== pak2a non-specific serine/threonine protein kinase in Danio rerio [Q6DG42] ==

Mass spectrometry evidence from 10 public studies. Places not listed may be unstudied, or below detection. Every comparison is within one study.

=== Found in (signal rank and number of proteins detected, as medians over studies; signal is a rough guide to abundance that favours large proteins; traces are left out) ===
- sperm  no. 560 of 4700 (1 study)
- larval trunk  no. 840 of 5700 (1 study)
- eye  no. 740 of 2700 (1 study)
- endothelial cells  no. 630 of 2000 (1 study)
- atrium  no. 1300 of 5300 (1 study)
- PAC2 cells  no. 1600 of 6400 (1 study)
- ventricle  no. 1500 of 5000 (1 study)
- embryo  no. 1500 of 2700 (2 studies, 1000 to 2000)
- liver  no. 3200 of 5200 (1 study)

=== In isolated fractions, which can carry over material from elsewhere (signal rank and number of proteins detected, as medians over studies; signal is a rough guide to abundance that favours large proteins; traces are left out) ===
- lens, cortex  no. 89 of 1600 (1 study)
- lens, nucleus  no. 110 of 1500 (1 study)